## Uncharacterized protein (RHTO_01801), Rhodotorula toruloides [M7WTY3]

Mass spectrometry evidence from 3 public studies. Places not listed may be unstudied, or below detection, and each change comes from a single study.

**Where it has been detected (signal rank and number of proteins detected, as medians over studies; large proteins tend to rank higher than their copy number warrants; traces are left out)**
- cultured cells [no. 580 of 2800 (3 studies, 310 to 1900)]

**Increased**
- 120 h stationary phase vs 48 h exponential phase — Rhodotorula toruloides cells grown on xylose in batch bioreactors — 2.4x (n=3)
- 168 h late stationary phase vs 48 h exponential phase — Rhodotorula toruloides cells grown on xylose in batch bioreactors — 1.6x (n=3)
- adapted strain with 20 mmol/L H2O2 (171 h) vs parental strain without H2O2 (168 h), both in late stationary phase — Rhodotorula toruloides cells grown on xylose in batch bioreactors — 1.6x (n=3)